# Saccharomyces cerevisiae Suppressor protein STM1 (STM1)

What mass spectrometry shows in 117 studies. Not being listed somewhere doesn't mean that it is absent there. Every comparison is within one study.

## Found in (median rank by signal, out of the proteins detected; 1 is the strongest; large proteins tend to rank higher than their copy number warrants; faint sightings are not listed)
cultured cells	rank 110 of 2800 (94 studies, middle half 66 to 170)
colonies	rank 120 of 2500 (1 study)
meiotic cells	rank 150 of 2600 (1 study)
yeast bread (Triticum aestivum with Saccharomyces cerevisiae)	rank 220 of 1400 (1 study)

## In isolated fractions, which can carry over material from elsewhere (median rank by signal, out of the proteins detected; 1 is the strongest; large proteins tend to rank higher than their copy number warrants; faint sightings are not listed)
cultured cells, 78,000 g pellet	rank 14 of 2800 (1 study)
cultured cells, crude membranes	rank 18 of 3500 (1 study)
cultured cells, 24,000 g pellet	rank 40 of 3400 (1 study)
cultured cells, 12,000 g pellet	rank 61 of 3600 (1 study)
cultured cells, soluble fraction	rank 49 of 2200 (4 studies, 38 to 130)
cultured cells, 1,000 g pellet	rank 67 of 3900 (1 study)
cultured cells, 6,000 g pellet	rank 77 of 4000 (1 study)
cultured cells, cytosol	rank 62 of 2600 (1 study)
cultured cells, 3,000 g pellet	rank 79 of 3900 (1 study)
cultured cells, insoluble fraction	rank 73 of 3000 (2 studies, 68 to 78)
cultured cells, monosome fraction F1	rank 44 of 1000 (1 study)
cultured cells, polysome fraction F4	rank 45 of 810 (1 study)
cultured cells, polysome fraction F2 (disomes)	rank 50 of 920 (1 study)
cultured cells, heavy polysome fraction F5	rank 43 of 680 (1 study)
cultured cells, polysome fraction F3	rank 49 of 840 (1 study)
cultured cells, size-exclusion fraction 6 (high molecular weight)	rank 64 of 580 (1 study)
cultured cells, ribosomes	rank 120 of 1900 (1 study)
cultured cells, size-exclusion fraction 5 (high molecular weight)	rank 75 of 610 (1 study)
cultured cells, nucleus	rank 190 of 3400 (2 studies, 95 to 280)
cultured cells, pellet fraction (high molecular weight complexes)	rank 120 of 830 (1 study)
cultured cells, chromatin	rank 370 of 4300 (2 studies, 170 to 560)
cultured cells, mitochondria	rank 420 of 3500 (2 studies, 300 to 540)
cultured cells, vacuoles	rank 380 of 2000 (2 studies, 180 to 580)

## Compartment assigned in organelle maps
cytosol	yeast cells
ribosome	yeast cells

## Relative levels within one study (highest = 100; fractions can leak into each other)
fractions of cultured cells: crude membranes 100, whole 58, ER membranes, Rtn1 immunoisolation 27, carbonate-washed membranes 7
fractions of cultured cells: 100 kDa filter retentate 100, 30 kDa filter retentate 17, 50 kDa filter retentate 11
fractions of cultured cells: 78,000 g pellet 100, 24,000 g pellet 33, cytosol 25, 1,000 g pellet 17, down to 6,000 g pellet 11

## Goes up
0.45 mM H2O2 (15 min) vs untreated, monosome fraction [sucrose gradient fractions of formaldehyde-crosslinked cytoplasmic extracts from Saccharomyces cerevisiae BY4741 cells]: 5.9x (n=4)
10 mM 3-AT (15 min) vs untreated, monosome fraction [sucrose gradient fractions of formaldehyde-crosslinked cytoplasmic extracts from Saccharomyces cerevisiae BY4741 cells]: 10x (n=4)
tif51A-3 eIF5A mutant vs wild-type, both at 25°C [Saccharomyces cerevisiae BY4741 cells grown in YPD]: 1.6x (n=3)

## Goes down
tunicamycin (4 h) vs untreated [wild-type Saccharomyces cerevisiae cells grown in SCD medium]: 1.8x (n=4)
tunicamycin (4 h) vs untreated, in rpn4 deletion cells [wild-type Saccharomyces cerevisiae cells grown in SCD medium]: 1.6x (n=4)
37 °C for 30 min then recovery at 25 °C vs 25 °C [soluble fraction of Saccharomyces cerevisiae cultures]: 2x (n=3)
42 °C for 30 min then recovery at 25 °C vs 25 °C [soluble fraction of Saccharomyces cerevisiae cultures]: 1.7x (n=3)
nitrogen limitation (C/N 50) vs carbon limitation [Saccharomyces cerevisiae chemostat cultures at dilution rate 0.2 per hour]: 1.7x (n=2)
42 °C for 60 min vs 25 °C, Hsf1-depleted Msn2/4-deleted cells [Saccharomyces cerevisiae cells]: 2.5x (n=3)
10 h vs 0 h in sporulation medium [diploid SK1 budding yeast cells]: 1.5x (n=3)
8 mM DTT (2 h) vs untreated [whole-cell homogenate of Saccharomyces cerevisiae (strain SSY122) cells grown in SCD medium]: 1.6x (n=3)
2 ug/ml tunicamycin (3 h) vs untreated [whole-cell homogenate of Saccharomyces cerevisiae (strain SSY122) cells grown in SCD medium]: 1.5x (n=3)
ethanol vs glucose as carbon source, wild type [Saccharomyces cerevisiae cells]: 1.9x (n=4)

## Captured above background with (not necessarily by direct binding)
Myc-tagged wild-type Stm1 pull-down vs control pull-down [anti-Myc pull-downs from Saccharomyces cerevisiae cells]: 460x (n=3)
Myc-tagged N-terminal deletion Stm1 pull-down vs control pull-down [anti-Myc pull-downs from Saccharomyces cerevisiae cells]: 350x (n=3)
Stm1 pull-down vs GFP control pull-down [anti-c-Myc pull-downs from Saccharomyces cerevisiae cells treated with cycloheximide]: 2000x (n=3)
Stm1 deltaIDR pull-down vs GFP control pull-down [anti-c-Myc pull-downs from Saccharomyces cerevisiae cells treated with cycloheximide]: 4100x (n=3)
Prp43-TAP pull-down vs untagged control pull-down [TAP pull-downs from Saccharomyces cerevisiae BY4741 cells grown in YPD]: 4.4x (n=4)
FLAG-tagged Jlp2 pull-down vs HA-tagged Jlp2 control [anti-FLAG pull-downs from Saccharomyces cerevisiae cells]: 5.9x (n=4)

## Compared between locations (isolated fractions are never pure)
Elo3-isolated ER membranes vs whole cell lysate [Saccharomyces cerevisiae cells expressing Elo3 bait grown in SCD complete medium]: 12x lower (n=3)
Rtn1-isolated ER membranes vs whole cell lysate [Saccharomyces cerevisiae cells expressing Rtn1 bait grown in SCD complete medium]: 11x lower (n=3)

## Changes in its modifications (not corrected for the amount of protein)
S118 phosphorylation (P39015): 8 days of starvation vs exponential growth, both untreated [Saccharomyces cerevisiae cells grown in SD medium]: 57x higher (n=3)
S118 phosphorylation (P39015): starvation vs exponential growth [Saccharomyces cerevisiae BY4741 cells]: 6.7x higher (n=2)
S229 phosphorylation (P39015): rapamycin for 1 h vs untreated, in npr1 deletion cells [Saccharomyces cerevisiae cells grown in synthetic dextrose complete medium]: 1.5x higher (n=3)
S229 phosphorylation (P39015): nitrogen starvation vs exponential growth, wild type [Saccharomyces cerevisiae wild-type cells grown in synthetic dextrose complete medium]: 1.6x higher (n=6)
S267 phosphorylation (P39015): starvation vs exponential growth [Saccharomyces cerevisiae BY4741 cells]: 9.6x higher (n=2)
S28 and/or S31 phosphorylation (P39015): nitrogen starvation vs exponential growth, wild type [Saccharomyces cerevisiae wild-type cells grown in synthetic dextrose complete medium]: 2x lower (n=6)
S41 phosphorylation (P39015): rapamycin for 1 h vs untreated, in npr1 deletion cells [Saccharomyces cerevisiae cells grown in synthetic dextrose complete medium]: 1.7x lower (n=3)
S41 phosphorylation (P39015): nocodazole mitotic arrest (90 min) vs early S-phase (30 min) after release from G1 [W303 Saccharomyces cerevisiae cells synchronized in G1 with alpha factor and released]: 2.1x lower (n=3)
S41 phosphorylation (P39015): nitrogen starvation vs exponential growth, wild type [Saccharomyces cerevisiae wild-type cells grown in synthetic dextrose complete medium]: 1.8x lower (n=6)
S45 phosphorylation (P39015): rapamycin for 1 h vs untreated, in npr1 deletion cells [Saccharomyces cerevisiae cells grown in synthetic dextrose complete medium]: 1.8x lower (n=3)
S45 phosphorylation (P39015): nitrogen starvation vs exponential growth, wild type [Saccharomyces cerevisiae wild-type cells grown in synthetic dextrose complete medium]: 1.7x lower (n=6)
S55 phosphorylation (P39015): nitrogen starvation vs exponential growth, wild type [Saccharomyces cerevisiae wild-type cells grown in synthetic dextrose complete medium]: 1.7x lower (n=6)
S55 phosphorylation (P39015): starvation vs exponential growth [Saccharomyces cerevisiae BY4741 cells]: 6.4x lower (n=2)
S79 phosphorylation (P39015): nitrogen starvation vs exponential growth, wild type [Saccharomyces cerevisiae wild-type cells grown in synthetic dextrose complete medium]: 2x lower (n=6)
S95 phosphorylation (P39015): nitrogen starvation vs exponential growth, wild type [Saccharomyces cerevisiae wild-type cells grown in synthetic dextrose complete medium]: 2.8x lower (n=6)
T100 phosphorylation (P39015): nocodazole mitotic arrest (90 min) vs early S-phase (30 min) after release from G1 [W303 Saccharomyces cerevisiae cells synchronized in G1 with alpha factor and released]: 1.3x higher (n=3)
T181 phosphorylation (P39015): 8 days of starvation vs exponential growth, both untreated [Saccharomyces cerevisiae cells grown in SD medium]: quantified only in day 8 untreated (n=3)
T191 phosphorylation (P39015): nocodazole mitotic arrest (90 min) vs early S-phase (30 min) after release from G1 [W303 Saccharomyces cerevisiae cells synchronized in G1 with alpha factor and released]: 1.5x higher (n=3)
T191 phosphorylation (P39015): nitrogen starvation vs exponential growth, wild type [Saccharomyces cerevisiae wild-type cells grown in synthetic dextrose complete medium]: 1.6x higher (n=6)
T77 phosphorylation (P39015): nocodazole mitotic arrest (90 min) vs early S-phase (30 min) after release from G1 [W303 Saccharomyces cerevisiae cells synchronized in G1 with alpha factor and released]: 1.9x higher (n=3)
T81 phosphorylation (P39015): rapamycin for 1 h vs untreated, in npr1 deletion cells [Saccharomyces cerevisiae cells grown in synthetic dextrose complete medium]: 2x lower (n=3)
T81 phosphorylation (P39015): nitrogen starvation vs exponential growth, wild type [Saccharomyces cerevisiae wild-type cells grown in synthetic dextrose complete medium]: 5.3x lower (n=6)
T82 phosphorylation (P39015): nitrogen starvation vs exponential growth, wild type [Saccharomyces cerevisiae wild-type cells grown in synthetic dextrose complete medium]: 1.7x lower (n=6)